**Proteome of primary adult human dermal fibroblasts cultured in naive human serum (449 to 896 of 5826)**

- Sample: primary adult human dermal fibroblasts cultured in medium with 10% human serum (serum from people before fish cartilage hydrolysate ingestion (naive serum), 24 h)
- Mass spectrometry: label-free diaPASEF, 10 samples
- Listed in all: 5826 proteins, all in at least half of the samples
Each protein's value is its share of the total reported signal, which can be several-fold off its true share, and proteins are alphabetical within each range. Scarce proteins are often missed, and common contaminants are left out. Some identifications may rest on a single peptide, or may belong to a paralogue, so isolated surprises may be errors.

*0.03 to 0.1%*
Symbol,Name
ACADVL,"Very long-chain specific acyl-CoA dehydrogenase, mitochondrial"
ACAT1,"Acetyl-CoA acetyltransferase, mitochondrial"
ACOT7,Cytosolic acyl coenzyme A thioester hydrolase
ADIRF,Adipogenesis regulatory factor
ALDH9A1,4-trimethylaminobutyraldehyde dehydrogenase
ANXA4,Annexin A4
ARCN1,Coatomer subunit delta
ARPC1B,Actin-related protein 2/3 complex subunit 1B
ATL3,Atlastin-3
ATP2A2,Sarcoplasmic/endoplasmic reticulum calcium ATPase 2
ATP2B4,Plasma membrane calcium-transporting ATPase 4
ATXN2L,Ataxin-2-like protein
BAX,Apoptosis regulator BAX
BUB3,Mitotic checkpoint protein BUB3
C1QBP,"Complement component 1 Q subcomponent-binding protein, mitochondrial"
CAND1,Cullin-associated NEDD8-dissociated protein 1
CAST,Calpastatin
CAVIN3,Caveolae-associated protein 3
CD248,Endosialin
CKB,Creatine kinase B-type
CMPK1,UMP-CMP kinase
CNDP2,Cytosolic non-specific dipeptidase
CNIH4,Protein cornichon homolog 4
CNPY2,Protein canopy homolog 2
COL6A3,Collagen alpha-3(VI) chain
COPZ1,Coatomer subunit zeta-1
CORO1C,Coronin-1C
CSE1L,Exportin-2
CTSZ,Cathepsin Z
DARS1,"Aspartate--tRNA ligase, cytoplasmic"
DBNL,Drebrin-like protein
DDX17,Probable ATP-dependent RNA helicase DDX17
DNAJB11,DnaJ homolog subfamily B member 11
DSTN,Destrin
DYNC1LI1,Cytoplasmic dynein 1 light intermediate chain 1
EHD1,EH domain-containing protein 1
EHD3,EH domain-containing protein 3
EIF2A,Eukaryotic translation initiation factor 2A
EIF2S2,Eukaryotic translation initiation factor 2 subunit 2
EIF3A,Eukaryotic translation initiation factor 3 subunit A
EIF3B,Eukaryotic translation initiation factor 3 subunit B
EIF3E,Eukaryotic translation initiation factor 3 subunit E
EIF3H,Eukaryotic translation initiation factor 3 subunit H
EIF3I,Eukaryotic translation initiation factor 3 subunit I
EIF3K,Eukaryotic translation initiation factor 3 subunit K
EIF3L,Eukaryotic translation initiation factor 3 subunit L
EIF4G1,Eukaryotic translation initiation factor 4 gamma 1
EIF5A,Eukaryotic translation initiation factor 5A-1
EIF6,Eukaryotic translation initiation factor 6
EMD,Emerin
EMILIN1,EMILIN-1
FKBP2,Peptidyl-prolyl cis-trans isomerase FKBP2
GFPT1,Glutamine--fructose-6-phosphate aminotransferase [isomerizing] 1
GLS,"Glutaminase kidney isoform, mitochondrial"
GNG12,Guanine nucleotide-binding protein G(I)/G(S)/G(O) subunit gamma-12
GPS1,COP9 signalosome complex subunit 1
HARS1,"Histidine--tRNA ligase, cytoplasmic"
HK1,Hexokinase-1
HMGA1,High mobility group protein HMG-I/HMG-Y
HMOX1,Heme oxygenase 1
HNRNPA0,Heterogeneous nuclear ribonucleoprotein A0
HNRNPL,Heterogeneous nuclear ribonucleoprotein L
HSPH1,Heat shock protein 105 kDa
LAMP2,Lysosome-associated membrane glycoprotein 2
LARS1,"Leucine--tRNA ligase, cytoplasmic"
LMAN1,Protein ERGIC-53
LMAN2,Vesicular integral-membrane protein VIP36
LMNB1,Lamin-B1
LPP,Lipoma-preferred partner
LRPPRC,"Leucine-rich PPR motif-containing protein, mitochondrial"
LRRC15,Leucine-rich repeat-containing protein 15
MAP1A,Microtubule-associated protein 1A
MATR3,Matrin-3
MTDH,Protein LYRIC
MYO1C,Unconventional myosin-Ic
NASP,Nuclear autoantigenic sperm protein
NME1,Nucleoside diphosphate kinase A
NSFL1C,NSFL1 cofactor p47
OGDH,2-oxoglutarate dehydrogenase complex component E1
OSTC,Oligosaccharyltransferase complex subunit OSTC
OXSR1,Serine/threonine-protein kinase OSR1
P3H1,Prolyl 3-hydroxylase 1
PAFAH1B1,Platelet-activating factor acetylhydrolase IB subunit beta
PAK2,Serine/threonine-protein kinase PAK 2
PCMT1,Protein-L-isoaspartate(D-aspartate) O-methyltransferase
PDAP1,28 kDa heat- and acid-stable phosphoprotein
PDLIM2,PDZ and LIM domain protein 2
PFKP,"ATP-dependent 6-phosphofructokinase, platelet type"
PGLS,6-phosphogluconolactonase
PGRMC2,Membrane-associated progesterone receptor component 2
PHB2,Prohibitin-2
PI4KA,Phosphatidylinositol 4-kinase alpha
PODXL,Podocalyxin
PPA1,Inorganic pyrophosphatase
PPP1CA,Serine/threonine-protein phosphatase PP1-alpha catalytic subunit
PPP1R12A,Protein phosphatase 1 regulatory subunit 12A
PRKDC,DNA-dependent protein kinase catalytic subunit
PSAT1,Phosphoserine aminotransferase
PSMA6,Proteasome subunit alpha type-6
PSMC5,26S proteasome regulatory subunit 8
PSME2,Proteasome activator complex subunit 2
RAB2A,Ras-related protein Rab-2A
RANBP1,Ran-specific GTPase-activating protein
RAP1A,Ras-related protein Rap-1A
RARS1,"Arginine--tRNA ligase, cytoplasmic"
RBBP4,Histone-binding protein RBBP4
RNPEP,Aminopeptidase B
RPL10,Large ribosomal subunit protein uL16
RPL10A,Large ribosomal subunit protein uL1
RPL23A,Large ribosomal subunit protein uL23
RPL28,Large ribosomal subunit protein eL28
RPL38,Large ribosomal subunit protein eL38
RPN2,Dolichyl-diphosphooligosaccharide--protein glycosyltransferase subunit 2
RPS8,Small ribosomal subunit protein eS8
RTCB,RNA-splicing ligase RtcB homolog
RUVBL1,RuvB-like 1
SAR1A,Small COPII coat GTPase SAR1A
SEC22B,Vesicle-trafficking protein SEC22b
SEPTIN2,Septin-2
SERPINB2,Plasminogen activator inhibitor 2
SF3B1,Splicing factor 3B subunit 1
SF3B2,Splicing factor 3B subunit 2
SFPQ,"Splicing factor, proline- and glutamine-rich"
SH3BGRL,Adapter SH3BGRL
SH3GL1,Endophilin-A2
SNRPF,Small nuclear ribonucleoprotein F
SNX9,Sorting nexin-9
SPTBN1,"Spectrin beta chain, non-erythrocytic 1"
SRSF2,Serine/arginine-rich splicing factor 2
SRSF3,Serine/arginine-rich splicing factor 3
SRSF9,Serine/arginine-rich splicing factor 9
SSB,Lupus La protein
SSR1,Translocon-associated protein subunit alpha
SSR3,Translocon-associated protein subunit gamma
SSR4,Translocon-associated protein subunit delta
STAT1,Signal transducer and activator of transcription 1-alpha/beta
STX7,Syntaxin-7
TARS1,"Threonine--tRNA ligase 1, cytoplasmic"
TBCB,Tubulin-folding cofactor B
THBS1,Thrombospondin-1
TMEM109,Voltage-gated monoatomic cation channel TMEM109
TMX1,Thioredoxin-related transmembrane protein 1
TOMM34,Mitochondrial import receptor subunit TOM34
TRIP6,Thyroid receptor-interacting protein 6
TSN,Translin
TUBA1C,Tubulin alpha-1C chain
TUFM,"Elongation factor Tu, mitochondrial"
U2AF2,Splicing factor U2AF 65 kDa subunit
UBE2K,Ubiquitin-conjugating enzyme E2 K
UPF1,Regulator of nonsense transcripts 1
UQCRC2,"Cytochrome b-c1 complex subunit 2, mitochondrial"
USP5,Ubiquitin carboxyl-terminal hydrolase 5
VASP,Vasodilator-stimulated phosphoprotein
XRCC5,X-ray repair cross-complementing protein 5

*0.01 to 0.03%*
Gene name,Protein name
AARS1,"Alanine--tRNA ligase, cytoplasmic"
ABCE1,ATP-binding cassette sub-family E member 1
ACP1,Low molecular weight phosphotyrosine protein phosphatase
ADSS2,Adenylosuccinate synthetase isozyme 2
AGTRAP,Type-1 angiotensin II receptor-associated protein
AHSA1,Activator of 90 kDa heat shock protein ATPase homolog 1
AK2,"Adenylate kinase 2, mitochondrial"
ALDH18A1,Delta-1-pyrroline-5-carboxylate synthase
ALDH7A1,Alpha-aminoadipic semialdehyde dehydrogenase
ALYREF,THO complex subunit 4
AP2B1,AP-2 complex subunit beta
APMAP,Adipocyte plasma membrane-associated protein
APOD,Apolipoprotein D
ARPC2,Actin-related protein 2/3 complex subunit 2
ARPC5,Actin-related protein 2/3 complex subunit 5
ARPC5L,Actin-related protein 2/3 complex subunit 5-like protein
ATAD3A,ATPase family AAA domain-containing protein 3A
ATP1B3,Sodium/potassium-transporting ATPase subunit beta-3
ATP5F1C,"ATP synthase F(1) complex subunit gamma, mitochondrial"
ATP5MG,"ATP synthase F(0) complex subunit g, mitochondrial"
ATP5MK,"ATP synthase F(0) complex subunit k, mitochondrial"
ATP6V1A,V-type proton ATPase catalytic subunit A
BIN1,Myc box-dependent-interacting protein 1
BZW1,eIF5-mimic protein 2
C11orf68,UPF0696 protein C11orf68
CACYBP,Calcyclin-binding protein
CAD,Multifunctional protein CAD
CAMK2G,Calcium/calmodulin-dependent protein kinase type II subunit gamma
CAP2,Adenylyl cyclase-associated protein 2
CAPN1,Calpain-1 catalytic subunit
CAPNS1,Calpain small subunit 1
CAPZA2,F-actin-capping protein subunit alpha-2
CAV2,Caveolin-2
CCN1,CCN family member 1
CCT6A,T-complex protein 1 subunit zeta
CD109,CD109 antigen
CD99,CD99 antigen
CHMP4B,Charged multivesicular body protein 4b
CHP1,Calcineurin B homologous protein 1
CLNS1A,Methylosome subunit pICln
CLPTM1,Putative lipid scramblase CLPTM1
CLTB,Clathrin light chain B
COL6A1,Collagen alpha-1(VI) chain
COL6A2,Collagen alpha-2(VI) chain
COLGALT1,Procollagen galactosyltransferase 1
COPS8,COP9 signalosome complex subunit 8
COX5A,"Cytochrome c oxidase subunit 5A, mitochondrial"
CPPED1,Serine/threonine-protein phosphatase CPPED1
CPSF6,Cleavage and polyadenylation specificity factor subunit 6
CPT1A,"Carnitine O-palmitoyltransferase 1, liver isoform"
CRK,Adapter molecule crk
CTNNA1,Catenin alpha-1
CTNND1,Catenin delta-1
CTPS1,CTP synthase 1
CTSB,Cathepsin B
CYFIP1,Cytoplasmic FMR1-interacting protein 1
DAB2,Disabled homolog 2
DCTN1,Dynactin subunit 1
DDB1,DNA damage-binding protein 1
DDX1,ATP-dependent RNA helicase DDX1
DDX19A,ATP-dependent RNA helicase DDX19A
DDX21,Nucleolar RNA helicase 2
DEGS1,Sphingolipid delta(4)-desaturase DES1
DEK,Protein DEK
DHX15,ATP-dependent RNA helicase DHX15
DNAJA1,DnaJ homolog subfamily A member 1
DPYSL3,Dihydropyrimidinase-related protein 3
DTYMK,Thymidylate kinase
DYNC1I2,Cytoplasmic dynein 1 intermediate chain 2
DYNLRB1,Dynein light chain roadblock-type 1
EFHD2,EF-hand domain-containing protein D2
EGFR,Epidermal growth factor receptor
EHD2,EH domain-containing protein 2
EHD4,EH domain-containing protein 4
EIF1AY/EIF1AX,"Eukaryotic translation initiation factor 1A, Y-chromosomal"
EIF2S3,Eukaryotic translation initiation factor 2 subunit 3
EIF3D,Eukaryotic translation initiation factor 3 subunit D
EIF3F,Eukaryotic translation initiation factor 3 subunit F
EIF3J,Eukaryotic translation initiation factor 3 subunit J
EIF4B,Eukaryotic translation initiation factor 4B
EIF4G2,Eukaryotic translation initiation factor 4 gamma 2
EIF5,Eukaryotic translation initiation factor 5
EMC1,ER membrane protein complex subunit 1
ENG,Endoglin
ERLIN1,Erlin-1
ERO1A,ERO1-like protein alpha
ERP44,Endoplasmic reticulum resident protein 44
ESYT1,Extended synaptotagmin-1
ETF1,Eukaryotic peptide chain release factor subunit 1
FABP5,Fatty acid-binding protein 5
FAM3C,Protein FAM3C
FAM98A,Protein FAM98A
FDPS,Farnesyl pyrophosphate synthase
FERMT2,Fermitin family homolog 2
FIS1,Mitochondrial fission 1 protein
FKBP3,Peptidyl-prolyl cis-trans isomerase FKBP3
FKBP9,Peptidyl-prolyl cis-trans isomerase FKBP9
FLII,Protein flightless-1 homolog
GBE1,"1,4-alpha-glucan-branching enzyme"
GCLM,Glutamate--cysteine ligase regulatory subunit
GCN1,Stalled ribosome sensor GCN1
GET3,ATPase GET3
GLO1,Lactoylglutathione lyase
GMPS,GMP synthase [glutamine-hydrolyzing]
GNA11,Guanine nucleotide-binding protein subunit alpha-11
GNAI3,Guanine nucleotide-binding protein G(i) subunit alpha-3
GNAS,Guanine nucleotide-binding protein G(s) subunit alpha isoforms XLas
GNB1,Guanine nucleotide-binding protein G(I)/G(S)/G(T) subunit beta-1
GORASP2,Golgi reassembly-stacking protein 2
GOT1,"Aspartate aminotransferase, cytoplasmic"
GOT2,"Aspartate aminotransferase, mitochondrial"
GPX1,Glutathione peroxidase 1
H1-2,Histone H1.2
H1-4,Histone H1.4
H3-7,Histone H3-7
HADHA,"Trifunctional enzyme subunit alpha, mitochondrial"
HDAC1,Histone deacetylase 1
HDGFL2,Hepatoma-derived growth factor-related protein 2
HEBP1,Heme-binding protein 1
HEXB,Beta-hexosaminidase subunit beta
HLA-B,"HLA class I histocompatibility antigen, B alpha chain"
HNRNPAB,Heterogeneous nuclear ribonucleoprotein A/B
HNRNPF,Heterogeneous nuclear ribonucleoprotein F
HNRNPUL2,Heterogeneous nuclear ribonucleoprotein U-like protein 2
HPCAL1,Hippocalcin-like protein 1
HSD17B4,Peroxisomal multifunctional enzyme type 2
HSPA4L,Heat shock 70 kDa protein 4L
IARS1,"Isoleucine--tRNA ligase, cytoplasmic"
IDH1,Isocitrate dehydrogenase [NADP] cytoplasmic
IDH2,"Isocitrate dehydrogenase [NADP], mitochondrial"
IDH3A,"Isocitrate dehydrogenase [NAD] subunit alpha, mitochondrial"
IGF2BP2,Insulin-like growth factor 2 mRNA-binding protein 2
ILF2,Interleukin enhancer-binding factor 2
ILK,Scaffold protein ILK
IMPDH2,Inosine-5'-monophosphate dehydrogenase 2
INA,Alpha-internexin
ITGA2,Integrin alpha-2
ITGA5,Integrin alpha-5
JPT1,Jupiter microtubule associated homolog 1
JPT2,Jupiter microtubule associated homolog 2
KLC1,Kinesin light chain 1
KPNA3,Importin subunit alpha-4
KPNA6,Importin subunit alpha-7
LAMP1,Lysosome-associated membrane glycoprotein 1
LAP3,Cytosol aminopeptidase
LARP1,La-related protein 1
LRP1,Prolow-density lipoprotein receptor-related protein 1
LRRC47,Leucine-rich repeat-containing protein 47
LUC7L2,Putative RNA-binding protein Luc7-like 2
MAGED2,Melanoma-associated antigen D2
MANF,Mesencephalic astrocyte-derived neurotrophic factor
MARS1,"Methionine--tRNA ligase, cytoplasmic"
MCFD2,Multiple coagulation factor deficiency protein 2
MCM6,DNA replication licensing factor MCM6
MEAK7,MTOR-associated protein MEAK7
MMP1,Interstitial collagenase
MRC2,C-type mannose receptor 2
MTAP,S-methyl-5'-thioadenosine phosphorylase
MTPN,Myotrophin
MXRA7,Matrix-remodeling-associated protein 7
MYO1B,Unconventional myosin-Ib
NANS,N-acetylneuraminate-9-phosphate synthase
NAPA,Alpha-soluble NSF attachment protein
NCEH1,Neutral cholesterol ester hydrolase 1
NOMO3/NOMO2,BOS complex subunit NOMO3
NPLOC4,Nuclear protein localization protein 4 homolog
NRP1,Neuropilin-1
NSF,Vesicle-fusing ATPase
NUCB1,Nucleobindin-1
NUCB2,Nucleobindin-2
NUDT21,Cleavage and polyadenylation specificity factor subunit 5
NUP93,Nuclear pore complex protein Nup93
OCC1,Overexpressed in colon carcinoma 1 protein
OLA1,Obg-like ATPase 1
PAICS,Bifunctional phosphoribosylaminoimidazole carboxylase/phosphoribosylaminoimidazole succinocarboxamide synthetase
PALM2AKAP2,PALM2-AKAP2 fusion protein
PDHA1,"Pyruvate dehydrogenase E1 component subunit alpha, somatic form, mitochondrial"
PDHB,"Pyruvate dehydrogenase E1 component subunit beta, mitochondrial"
PFAS,Phosphoribosylformylglycinamidine synthase
PFDN1,Prefoldin subunit 1
PFDN4,Prefoldin subunit 4
PGM1,Phosphoglucomutase-1
PICALM,Phosphatidylinositol-binding clathrin assembly protein
PITRM1,"Presequence protease, mitochondrial"
PLOD1,"Procollagen-lysine,2-oxoglutarate 5-dioxygenase 1"
PLOD3,Multifunctional procollagen lysine hydroxylase and glycosyltransferase LH3
PLPP3,Phospholipid phosphatase 3
PNP,Purine nucleoside phosphorylase
PPM1G,Protein phosphatase 1G
PPP1CC,Serine/threonine-protein phosphatase PP1-gamma catalytic subunit
PPP3CB,Serine/threonine-protein phosphatase 2B catalytic subunit beta isoform
PRKAR1A,cAMP-dependent protein kinase type I-alpha regulatory subunit
PRKAR2A,cAMP-dependent protein kinase type II-alpha regulatory subunit
PRMT1,Protein arginine N-methyltransferase 1
PRPF8,Pre-mRNA-processing-splicing factor 8
PSMA4,Proteasome subunit alpha type-4
PSMA5,Proteasome subunit alpha type-5
PSMB2,Proteasome subunit beta type-2
PSMB6,Proteasome subunit beta type-6
PSMC1,26S proteasome regulatory subunit 4
PSMC6,26S proteasome regulatory subunit 10B
PSMD1,26S proteasome non-ATPase regulatory subunit 1
PSMD12,26S proteasome non-ATPase regulatory subunit 12
PSMD13,26S proteasome non-ATPase regulatory subunit 13
PSMD3,26S proteasome non-ATPase regulatory subunit 3
PSMD4,26S proteasome non-ATPase regulatory subunit 4
PSMD6,26S proteasome non-ATPase regulatory subunit 6
PSMD9,26S proteasome non-ATPase regulatory subunit 9
PTMA,Prothymosin alpha
PTPA,Serine/threonine-protein phosphatase 2A activator
RAB10,Ras-related protein Rab-10
RAB14,Ras-related protein Rab-14
RAB18,Ras-related protein Rab-18
RAB5A,Ras-related protein Rab-5A
RAD23B,UV excision repair protein RAD23 homolog B
RALA,Ras-related protein Ral-A
RAP1B,Ras-related protein Rap-1b
RBM14,RNA-binding protein 14
RHEB,GTP-binding protein Rheb
RNF20,E3 ubiquitin-protein ligase BRE1A
RPL13A,Large ribosomal subunit protein uL13
RPL18,Large ribosomal subunit protein eL18
RPL18A,Large ribosomal subunit protein eL20
RPL26,Large ribosomal subunit protein uL24
RPL31,Large ribosomal subunit protein eL31
RPL36,Large ribosomal subunit protein eL36
RPS15A,Small ribosomal subunit protein uS8
RPS24,Small ribosomal subunit protein eS24
RPS25,Small ribosomal subunit protein eS25
RRAS2,Ras-related protein R-Ras2
RRM1,Ribonucleoside-diphosphate reductase large subunit
RTRAF,"RNA transcription, translation and transport factor protein"
RUVBL2,RuvB-like 2
S100A13,Protein S100-A13
S100A16,Protein S100-A16
SARNP,SAP domain-containing ribonucleoprotein
SDHB,"Succinate dehydrogenase [ubiquinone] iron-sulfur subunit, mitochondrial"
SEC23B,Protein transport protein Sec23B
SEC24C,Protein transport protein Sec24C
SEC31A,Protein transport protein Sec31A
SERPINE1,Plasminogen activator inhibitor 1
SF3B3,Splicing factor 3B subunit 3
SGTA,Small glutamine-rich tetratricopeptide repeat-containing protein alpha
SHMT2,"Serine hydroxymethyltransferase, mitochondrial"
SKP1,S-phase kinase-associated protein 1
SLC16A3,Monocarboxylate transporter 4
SLC1A5,Neutral amino acid transporter B(0)
SLC25A5,ADP/ATP translocase 2
SMC2,Structural maintenance of chromosomes protein 2
SNU13,NHP2-like protein 1
SNX3,Sorting nexin-3
SRI,Sorcin
SRM,Spermidine synthase
SRP14,Signal recognition particle 14 kDa protein
SRRM2,Serine/arginine repetitive matrix protein 2
SRSF6,Serine/arginine-rich splicing factor 6
SRSF7,Serine/arginine-rich splicing factor 7
SSRP1,FACT complex subunit SSRP1
STAU1,Double-stranded RNA-binding protein Staufen homolog 1
STK24,Serine/threonine-protein kinase 24
STOML2,"Stomatin-like protein 2, mitochondrial"
STT3B,Dolichyl-diphosphooligosaccharide--protein glycosyltransferase subunit STT3B
STUB1,E3 ubiquitin-protein ligase CHIP
STX12,Syntaxin-12
SUGT1,Protein SGT1 homolog
SUPT16H,FACT complex subunit SPT16
SWAP70,Switch-associated protein 70
TAX1BP3,Tax1-binding protein 3
TFRC,Transferrin receptor protein 1
TGFBI,Transforming growth factor-beta-induced protein ig-h3
TMEM165,Putative divalent cation/proton antiporter TMEM165
TMX3,Protein disulfide-isomerase TMX3
TOM1,Target of Myb1 membrane trafficking protein
TOMM22,Mitochondrial import receptor subunit TOM22 homolog
TOP1,DNA topoisomerase 1
TPD52L2,Tumor protein D54
TRA2B,Transformer-2 protein homolog beta
TRIM25,E3 ubiquitin/ISG15 ligase TRIM25
TRIOBP,TRIO and F-actin-binding protein
TSPO,Translocator protein
TWF1,Twinfilin-1
TWF2,Twinfilin-2
TXNL1,Thioredoxin-like protein 1
TYMS,Thymidylate synthase
UAP1,UDP-N-acetylhexosamine pyrophosphorylase
UBA6,Ubiquitin-like modifier-activating enzyme 6
UBAP2L,Ubiquitin-associated protein 2-like
UBQLN1,Ubiquilin-1
UBXN1,UBX domain-containing protein 1
UGGT1,UDP-glucose:glycoprotein glucosyltransferase 1
USO1,General vesicular transport factor p115
VASN,Vasorin
VPS29,Vacuolar protein sorting-associated protein 29
WARS1,"Tryptophan--tRNA ligase, cytoplasmic"